# Plasma stress-related metabolites in wild-type mice after scruff stress

Wild-type male mice were placed in an open-field activity cage for 30 minutes, held by the scruff of the neck for 30 seconds, and monitored for another 30 minutes before euthanasia. They were compared with mice euthanized without this handling. Plasma was screened with a targeted panel of stress-related metabolites.

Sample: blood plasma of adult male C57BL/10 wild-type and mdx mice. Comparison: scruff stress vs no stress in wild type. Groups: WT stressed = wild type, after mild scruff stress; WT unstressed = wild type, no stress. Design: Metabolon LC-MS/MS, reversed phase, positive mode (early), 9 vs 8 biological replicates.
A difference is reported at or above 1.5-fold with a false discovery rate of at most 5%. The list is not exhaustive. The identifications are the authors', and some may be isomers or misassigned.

Of 25 compounds tested, none was higher and 1 lower in “WT stressed” than in “WT unstressed”.

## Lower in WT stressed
{"metabolite": "Trigonelline", "fold": "1.6×", "same direction in": "9/9", "q": 0.007}

Trigonelline falls after handling. It comes mainly from plant material in the diet, and the handled mice spent about an hour in activity cages before sampling, so feeding time may matter as much as the scruff itself.